**PC 17:0**

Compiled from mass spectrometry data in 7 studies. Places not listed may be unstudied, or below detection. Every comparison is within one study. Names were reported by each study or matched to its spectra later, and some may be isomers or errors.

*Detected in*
• kidney (Mus musculus); 2 studies
• blood plasma (Homo sapiens); 1 study
• retina (Mus musculus); 1 study
• sciatic nerve (Mus musculus); 1 study
• blood plasma (Mus musculus); 1 study
• cerebral cortex (Mus musculus); 1 study
• cerebellum (Mus musculus); 1 study
• hippocampus (Mus musculus); 1 study
• hypothalamus (Mus musculus); 1 study
• medulla (Mus musculus); 1 study
• midbrain (Mus musculus); 1 study
• olfactory bulb (Mus musculus); 1 study
• pons (Mus musculus); 1 study
• thalamus (Mus musculus); 1 study
• basal ganglia (Mus musculus); 1 study
• lung airways (Mus musculus); 1 study
• mPDAC1 cells (Mus musculus); 1 study
• pancreatic cancer cells (Mus musculus); 1 study
• supraspinatus muscle (Rattus norvegicus); 1 study

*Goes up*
• KrasG12D; Trp53-null mouse pancreatic ductal adenocarcinoma cells (mPDAC1) cultured in TIFM supplemented with 1.149 mM arginine vs KrasG12D; Trp53-null mouse pancreatic ductal adenocarcinoma cells (mPDAC1) cultured in TIFM; arginine supplementation (1.149 mM) vs none, in TIFM with lipid-replete serum: 2× (n=3)

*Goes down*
• left supraspinatus muscle of rats; 30 days after rotator cuff tear vs before tear: 2.1× (n=5)